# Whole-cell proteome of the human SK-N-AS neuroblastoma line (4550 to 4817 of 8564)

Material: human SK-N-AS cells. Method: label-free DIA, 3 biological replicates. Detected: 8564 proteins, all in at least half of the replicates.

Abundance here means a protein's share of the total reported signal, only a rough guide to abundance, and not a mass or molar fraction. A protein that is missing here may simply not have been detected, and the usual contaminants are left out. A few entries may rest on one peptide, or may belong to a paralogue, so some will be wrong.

• DNAAF2 Protein kintoun | 19 ppm
• AAR2 Protein AAR2 homolog | 19 ppm
• ASRGL1 Isoaspartyl peptidase/L-asparaginase | 19 ppm
• SPPL2A Signal peptide peptidase-like 2A | 19 ppm
• SCFD2 Sec1 family domain-containing protein 2 | 19 ppm
• TRAF6 TNF receptor-associated factor 6 | 19 ppm
• GPX8 Probable glutathione peroxidase 8 | 19 ppm, found in 2 of 3
• CDK5RAP1 Mitochondrial tRNA methylthiotransferase CDK5RAP1 | 19 ppm
• HMG20A High mobility group protein 20A | 19 ppm
• TIMM8B Mitochondrial import inner membrane translocase subunit Tim8 B | 19 ppm
• COA7 Cytochrome c oxidase assembly factor 7 | 19 ppm
• FERMT3 Fermitin family homolog 3 | 19 ppm
• CRAT Carnitine O-acetyltransferase | 19 ppm
• LRIF1 Ligand-dependent nuclear receptor-interacting factor 1 | 19 ppm
• TLK2 Serine/threonine-protein kinase tousled-like 2 | 19 ppm
• LRSAM1 E3 ubiquitin-protein ligase LRSAM1 | 19 ppm
• MIDEAS Mitotic deacetylase-associated SANT domain protein | 19 ppm
• PLGRKT Plasminogen receptor (KT) | 19 ppm
• ATXN3 Ataxin-3 | 19 ppm
• PHLDA1 Pleckstrin homology-like domain family A member 1 | 19 ppm
• GCDH Glutaryl-CoA dehydrogenase, mitochondrial | 19 ppm
• LIG4 DNA ligase 4 | 19 ppm
• SCAF8 SR-related and CTD-associated factor 8 | 19 ppm
• XYLB Xylulose kinase | 19 ppm
• POLR3A DNA-directed RNA polymerase III subunit RPC1 | 19 ppm
• NCALD Neurocalcin-delta | 19 ppm
• LCMT2 tRNA wybutosine-synthesizing protein 4 | 19 ppm
• INIP SOSS complex subunit C | 19 ppm
• TAB1 TGF-beta-activated kinase 1 and MAP3K7-binding protein 1 | 19 ppm
• PRAME Melanoma antigen preferentially expressed in tumors | 19 ppm
• DMWD Dystrophia myotonica WD repeat-containing protein | 19 ppm
• WDR45B WD repeat domain phosphoinositide-interacting protein 3 | 19 ppm
• STAT5B Signal transducer and activator of transcription 5B | 19 ppm
• SNX9 Sorting nexin-9 | 19 ppm
• CDC42EP3 Cdc42 effector protein 3 | 19 ppm
• GAK Cyclin-G-associated kinase | 19 ppm
• DOCK2 Dedicator of cytokinesis protein 2 | 19 ppm
• TASOR Protein TASOR | 19 ppm
• TRIM56 E3 ubiquitin-protein ligase TRIM56 | 19 ppm
• SNAP47 Synaptosomal-associated protein 47 | 19 ppm
• YIF1B Protein YIF1B | 19 ppm
• TMEM87A Transmembrane protein 87A | 19 ppm
• MCAM Cell surface glycoprotein MUC18 | 19 ppm
• SH3BP4 SH3 domain-binding protein 4 | 19 ppm
• LZTFL1 Leucine zipper transcription factor-like protein 1 | 19 ppm
• IRAK1 Interleukin-1 receptor-associated kinase 1 | 19 ppm
• MFSD10 Major facilitator superfamily domain-containing protein 10 | 19 ppm
• GTPBP6 Putative GTP-binding protein 6 | 19 ppm
• SPG21 Maspardin | 19 ppm
• RABGEF1 Rab5 GDP/GTP exchange factor | 19 ppm
• BNIP1 Vesicle transport protein SEC20 | 19 ppm
• TTN Titin | 19 ppm
• TAX1BP1 Tax1-binding protein 1 | 19 ppm
• NARS2 Asparaginyl-tRNA synthetase | 19 ppm
• MED13 Mediator of RNA polymerase II transcription subunit 13 | 19 ppm
• ACSS2 Acetyl-coenzyme A synthetase, cytoplasmic | 19 ppm
• GATD1 Glutamine amidotransferase-like class 1 domain-containing protein 1 | 19 ppm
• ANKRD44 Serine/threonine-protein phosphatase 6 regulatory ankyrin repeat subunit B | 19 ppm
• DDX19B ATP-dependent RNA helicase DDX19B | 19 ppm
• TAP1 Antigen peptide transporter 1 | 19 ppm
• BRD3 Bromodomain-containing protein 3 | 19 ppm
• ARHGAP30 Rho GTPase-activating protein 30 | 19 ppm
• ZGPAT Zinc finger CCCH-type with G patch domain-containing protein | 19 ppm
• INTS7 Integrator complex subunit 7 | 19 ppm
• MBD2 Methyl-CpG-binding domain protein 2 | 19 ppm
• AURKAIP1 Small ribosomal subunit protein mS38 | 19 ppm
• ZFYVE16 Zinc finger FYVE domain-containing protein 16 | 19 ppm
• CFAP97 Cilia- and flagella-associated protein 97 | 19 ppm
• USP4 Ubiquitin carboxyl-terminal hydrolase 4 | 19 ppm
• GTPBP1 GTP-binding protein 1 | 19 ppm
• KCMF1 E3 ubiquitin-protein ligase KCMF1 | 19 ppm
• BCAP29 B-cell receptor-associated protein 29 | 19 ppm
• EHHADH Peroxisomal bifunctional enzyme | 18 ppm
• ARHGAP35 Rho GTPase-activating protein 35 | 18 ppm
• NPC1 NPC intracellular cholesterol transporter 1 | 18 ppm
• YEATS4 YEATS domain-containing protein 4 | 18 ppm
• GLUD2 Glutamate dehydrogenase 2, mitochondrial | 18 ppm
• CEP55 Centrosomal protein of 55 kDa | 18 ppm
• EPHA2 Ephrin type-A receptor 2 | 18 ppm
• POLR2K DNA-directed RNA polymerases I, II, and III subunit RPABC4 | 18 ppm
• A0A1W2PRB8 Cofactor required for Sp1 transcriptional activation subunit 6 | 18 ppm
• HIGD2A HIG1 domain family member 2A, mitochondrial | 18 ppm
• STX2 Syntaxin-2 | 18 ppm
• YTHDF1 YTH domain-containing family protein 1 | 18 ppm
• ATP1B1 Sodium/potassium-transporting ATPase subunit beta-1 | 18 ppm
• TTI2 TELO2-interacting protein 2 | 18 ppm
• MRM1 rRNA methyltransferase 1, mitochondrial | 18 ppm
• TMEM65 Transmembrane protein 65 | 18 ppm
• ZMYM4 Zinc finger MYM-type protein 4 | 18 ppm
• YIPF3 Protein YIPF3 | 18 ppm
• FIBP Acidic fibroblast growth factor intracellular-binding protein | 18 ppm
• CYBC1 Cytochrome b-245 chaperone 1 | 18 ppm
• ORMDL3 ORM1-like protein 3 | 18 ppm
• KIRREL1 Kin of IRRE-like protein 1 | 18 ppm
• LAMTOR3 Ragulator complex protein LAMTOR3 | 18 ppm
• PPIL2 RING-type E3 ubiquitin-protein ligase PPIL2 | 18 ppm
• SIRT2 NAD-dependent protein deacetylase sirtuin-2 | 18 ppm
• ALG11 GDP-Man:Man(3)GlcNAc(2)-PP-Dol alpha-1,2-mannosyltransferase | 18 ppm
• FLYWCH2 FLYWCH family member 2 | 18 ppm
• LLGL1 Lethal(2) giant larvae protein homolog 1 | 18 ppm
• SIRT5 NAD-dependent protein deacylase sirtuin-5, mitochondrial | 18 ppm
• VMA12 Vacuolar ATPase assembly protein VMA12 | 18 ppm
• BIN2 Bridging integrator 2 | 18 ppm
• TTPAL Alpha-tocopherol transfer protein-like | 18 ppm
• LRRK1 Leucine-rich repeat serine/threonine-protein kinase 1 | 18 ppm
• CDH1 Cadherin-1 | 18 ppm
• IKBKG NF-kappa-B essential modulator | 18 ppm
• ISCU Iron-sulfur cluster assembly enzyme ISCU | 18 ppm
• LAMTOR4 Ragulator complex protein LAMTOR4 | 18 ppm
• NSD3 Histone-lysine N-methyltransferase NSD3 | 18 ppm
• ATAD3B ATPase family AAA domain-containing protein 3B | 18 ppm
• PTPRK Receptor-type tyrosine-protein phosphatase kappa | 18 ppm
• CLASRP CLK4-associating serine/arginine rich protein | 18 ppm
• CD2AP CD2-associated protein | 18 ppm
• TRIM26 Tripartite motif-containing protein 26 | 18 ppm
• CLEC16A Protein CLEC16A | 18 ppm
• EPM2A Laforin, isoform 9 | 18 ppm
• RAB8B Ras-related protein Rab-8B | 18 ppm
• SLC27A4 Long-chain fatty acid transport protein 4 | 18 ppm
• NUDT2 Bis(5'-nucleosyl)-tetraphosphatase [asymmetrical] | 18 ppm
• VPS39 Vam6/Vps39-like protein | 18 ppm
• POC5 Centrosomal protein POC5 | 18 ppm
• MRPL30 Large ribosomal subunit protein uL30m | 18 ppm
• TUBB2B Tubulin beta-2B chain | 18 ppm
• AGPAT5 1-acyl-sn-glycerol-3-phosphate acyltransferase epsilon | 18 ppm
• COL20A1 Collagen alpha-1(XX) chain | 18 ppm
• GATA3 Trans-acting T-cell-specific transcription factor GATA-3 | 18 ppm
• GREM1 Gremlin-1 | 18 ppm
• PIBF1 Progesterone-induced-blocking factor 1 | 18 ppm
• FAM89A Protein FAM89A | 18 ppm
• MYADM Myeloid-associated differentiation marker | 18 ppm
• TECPR2 Tectonin beta-propeller repeat-containing protein 2 | 18 ppm
• DNAAF10 Dynein axonemal assembly factor 10 | 18 ppm
• BRD8 Bromodomain-containing protein 8 | 18 ppm
• PHC3 Polyhomeotic-like protein 3 | 18 ppm
• SCPEP1 Retinoid-inducible serine carboxypeptidase | 18 ppm
• BCL2L12 Bcl-2-like protein 12 | 18 ppm
• TUT1 Speckle targeted PIP5K1A-regulated poly(A) polymerase | 18 ppm
• PAPSS2 Bifunctional 3'-phosphoadenosine 5'-phosphosulfate synthase 2 | 18 ppm
• KLF16 Krueppel-like factor 16 | 18 ppm
• KCTD15 BTB/POZ domain-containing protein KCTD15 | 18 ppm
• RAB27B Ras-related protein Rab-27B | 18 ppm
• DCP1B mRNA-decapping enzyme 1B | 18 ppm
• STAT2 Signal transducer and activator of transcription 2 | 18 ppm
• ACAD11 Acyl-CoA dehydrogenase family member 11 | 18 ppm
• POU2F1 POU domain, class 2, transcription factor 1 | 18 ppm
• DRG2 Developmentally-regulated GTP-binding protein 2 | 18 ppm
• GXYLT1 Glucoside xylosyltransferase 1 | 18 ppm
• ZFAND6 AN1-type zinc finger protein 6 | 18 ppm
• PHF23 PHD finger protein 23 | 18 ppm
• WDFY1 WD repeat and FYVE domain-containing protein 1 | 18 ppm
• CCDC9 Coiled-coil domain-containing protein 9 | 18 ppm
• DMXL1 DmX-like protein 1 | 18 ppm
• SHTN1 Shootin-1 | 18 ppm
• STXBP4 Syntaxin-binding protein 4 | 18 ppm
• PDZD8 PDZ domain-containing protein 8 | 18 ppm
• BSDC1 BSD domain-containing protein 1 | 18 ppm
• ABLIM1 Actin-binding LIM protein 1 | 18 ppm
• TONSL Tonsoku-like protein | 18 ppm
• RAB32 Ras-related protein Rab-32 | 18 ppm
• DHRS1 Dehydrogenase/reductase SDR family member 1 | 18 ppm
• MAP1LC3A Microtubule-associated protein 1 light chain 3 alpha | 18 ppm
• ATG5 Autophagy protein 5 | 18 ppm
• ATAT1 Alpha-tubulin N-acetyltransferase 1 | 18 ppm
• TPP1 Tripeptidyl-peptidase 1 | 18 ppm
• BNIP3L BCL2/adenovirus E1B 19 kDa protein-interacting protein 3-like | 18 ppm
• FAM210A Protein FAM210A | 18 ppm
• RNASEH2B Ribonuclease H2 subunit B | 18 ppm
• SPRED2/SPRED1 Sprouty-related, EVH1 domain-containing protein 2 | 18 ppm
• JTB Protein JTB | 18 ppm
• PSMB8 Proteasome subunit beta type-8 | 18 ppm
• DMBT1 Scavenger receptor cysteine-rich domain-containing protein DMBT1 | 18 ppm
• TMTC3 Protein O-mannosyl-transferase TMTC3 | 18 ppm
• EXOC6 Exocyst complex component 6 | 18 ppm
• XIAP E3 ubiquitin-protein ligase XIAP | 18 ppm
• RPL39/RPL39P5 Large ribosomal subunit protein eL39 | 18 ppm
• CNNM3 Metal transporter CNNM3 | 18 ppm
• WRNIP1 ATPase WRNIP1 | 18 ppm
• EDEM1 ER degradation-enhancing alpha-mannosidase-like protein 1 | 18 ppm
• MLST8 Target of rapamycin complex subunit LST8 | 18 ppm
• ISCA2 Iron-sulfur cluster assembly 2 homolog, mitochondrial | 18 ppm
• CWC25 Pre-mRNA-splicing factor CWC25 homolog | 18 ppm
• SS18 Protein SSXT | 18 ppm
• USP3 Ubiquitin carboxyl-terminal hydrolase 3 | 18 ppm
• ZNF595 Zinc finger protein 595 | 17 ppm
• GLMN Glomulin | 17 ppm
• TERF2 Telomeric repeat-binding factor 2 | 17 ppm
• CIT Citron Rho-interacting kinase | 17 ppm
• RAB2B Ras-related protein Rab-2B | 17 ppm
• HAUS5 HAUS augmin-like complex subunit 5 | 17 ppm
• CD99L2 CD99 antigen-like protein 2 | 17 ppm
• TST Thiosulfate sulfurtransferase | 17 ppm
• DCAF1 DDB1- and CUL4-associated factor 1 | 17 ppm
• NOPCHAP1 NOP protein chaperone 1 | 17 ppm
• TACC2 Transforming acidic coiled-coil-containing protein 2 | 17 ppm
• ZC3H13 Zinc finger CCCH domain-containing protein 13 | 17 ppm
• ITM2C Integral membrane protein 2C | 17 ppm
• DAGLB Diacylglycerol lipase-beta | 17 ppm
• ACTR6 Actin-related protein 6 | 17 ppm
• GSTM3 Glutathione S-transferase Mu 3 | 17 ppm
• MT-ND1 NADH-ubiquinone oxidoreductase chain 1 | 17 ppm
• FBXO3 F-box only protein 3 | 17 ppm
• TBC1D4 TBC1 domain family member 4 | 17 ppm
• JUP Junction plakoglobin | 17 ppm
• CFAP91 Cilia- and flagella-associated protein 91 | 17 ppm
• USP34 Ubiquitin carboxyl-terminal hydrolase 34 | 17 ppm
• RBMS3 RNA-binding motif, single-stranded-interacting protein 3 | 17 ppm
• GTF3C6 General transcription factor 3C polypeptide 6 | 17 ppm
• TOM1 Target of Myb1 membrane trafficking protein | 17 ppm
• RALGAPB Ral GTPase-activating protein subunit beta | 17 ppm
• P4HA2 Prolyl 4-hydroxylase subunit alpha-2 | 17 ppm
• USP32 Ubiquitin carboxyl-terminal hydrolase 32 | 17 ppm
• EPHB3 Ephrin type-B receptor 3 | 17 ppm
• MED19 Mediator of RNA polymerase II transcription subunit 19 | 17 ppm
• WBP4 WW domain-binding protein 4 | 17 ppm
• RARS2 Probable arginine--tRNA ligase, mitochondrial | 17 ppm
• VIRMA Protein virilizer homolog | 17 ppm
• SYNRG Synergin gamma | 17 ppm
• RNF149 E3 ubiquitin-protein ligase RNF149 | 17 ppm
• PJA2 E3 ubiquitin-protein ligase Praja-2 | 17 ppm
• MRPS24 Small ribosomal subunit protein uS3m | 17 ppm
• NEB Nebulin | 17 ppm
• TWSG1 Twisted gastrulation protein homolog 1 | 17 ppm
• KIFAP3 Kinesin-associated protein 3 | 17 ppm
• ASF1A Histone chaperone ASF1A | 17 ppm
• ERCC1 DNA excision repair protein ERCC-1 | 17 ppm
• SDF2 Stromal cell-derived factor 2 | 17 ppm
• N4BP1 NEDD4-binding protein 1 | 17 ppm
• TNRC6C Trinucleotide repeat-containing gene 6C protein | 17 ppm
• IMPACT Protein IMPACT | 17 ppm
• BRAF Non-specific serine/threonine protein kinase | 17 ppm
• CLCN3 H(+)/Cl(-) exchange transporter 3 | 17 ppm
• RSF1 Remodeling and spacing factor 1 | 17 ppm
• NFIB Nuclear factor 1 B-type | 17 ppm
• MRPS14 Small ribosomal subunit protein uS14m | 17 ppm
• SPHK1 Sphingosine kinase 1 | 17 ppm
• MEAK7 MTOR-associated protein MEAK7 | 17 ppm
• KIF4A Chromosome-associated kinesin KIF4A | 17 ppm
• CAPN3 Calpain-3 | 17 ppm
• HIP1 Huntingtin-interacting protein 1 | 17 ppm
• PEX14 Peroxisomal membrane protein PEX14 | 17 ppm
• RRP36 Ribosomal RNA processing protein 36 homolog | 17 ppm
• TMEM41B Transmembrane protein 41B | 17 ppm
• NSMCE4A Non-structural maintenance of chromosomes element 4 homolog A | 17 ppm
• JMJD4 2-oxoglutarate and iron-dependent oxygenase JMJD4 | 17 ppm
• LPCAT3 Lysophospholipid acyltransferase 5 | 17 ppm
• HELZ Probable helicase with zinc finger domain | 17 ppm
• ARFGAP3 ADP-ribosylation factor GTPase-activating protein 3 | 17 ppm
• CDK5RAP2 CDK5 regulatory subunit-associated protein 2 | 17 ppm
• TMEM63B Mechanosensitive cation channel TMEM63B | 17 ppm
• TMEM245 Transmembrane protein 245 | 17 ppm
• DENND10 DENN domain-containing protein 10 | 17 ppm
• UBR1 E3 ubiquitin-protein ligase UBR1 | 17 ppm
• EP400 E1A-binding protein p400 | 17 ppm
• KLC4 Kinesin light chain 4 | 17 ppm
• VEZT Vezatin | 17 ppm
• THBS1 Thrombospondin-1 | 17 ppm
• UBE2F NEDD8-conjugating enzyme UBE2F | 17 ppm
• SMAD3 Mothers against decapentaplegic homolog 3 | 17 ppm
• ALDH1A3 Retinaldehyde dehydrogenase 3 | 17 ppm
• BUD13 BUD13 homolog | 17 ppm
• PHGDH D-3-phosphoglycerate dehydrogenase | 17 ppm
• PPWD1 Peptidylprolyl isomerase domain and WD repeat-containing protein 1 | 17 ppm
• ARR3 Arrestin-C | 17 ppm
• FST Follistatin | 17 ppm, found in 2 of 3
• BPGM Bisphosphoglycerate mutase | 17 ppm
• TXNL4A Thioredoxin-like protein 4A | 17 ppm
• RBM41 RNA-binding protein 41 | 17 ppm